== Danio rerio Ubiquitin carboxyl-terminal hydrolase (usp5) ==

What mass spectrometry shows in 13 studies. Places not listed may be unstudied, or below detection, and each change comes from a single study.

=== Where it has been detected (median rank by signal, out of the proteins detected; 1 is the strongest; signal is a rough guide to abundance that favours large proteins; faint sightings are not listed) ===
- sperm [no. 390 of 4700 (1 study)]
- ventricle [no. 590 of 5000 (1 study)]
- atrium [no. 620 of 5300 (1 study)]
- eye [no. 520 of 2700 (1 study)]
- embryo [no. 510 of 2700 (2 studies, 170 to 860)]
- testis [no. 390 of 1100 (1 study)]
- larval trunk [no. 980 of 5700 (1 study)]
- liver [no. 960 of 5200 (1 study)]
- heart atrium [no. 540 of 830 (1 study)]
- PAC2 cells [no. 1500 of 6400 (1 study)]
- larva [no. 840 of 1300 (1 study)]
- endothelial cells [no. 1100 of 2000 (1 study)]

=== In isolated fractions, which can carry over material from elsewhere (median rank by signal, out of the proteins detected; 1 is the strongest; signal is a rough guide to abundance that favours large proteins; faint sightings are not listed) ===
- lens, cortex [no. 370 of 1600 (1 study)]

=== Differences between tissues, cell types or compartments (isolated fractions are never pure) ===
- lens nucleus vs lens cortex, in lens of adult wild-type AB zebrafish: 1.6x lower (n=3)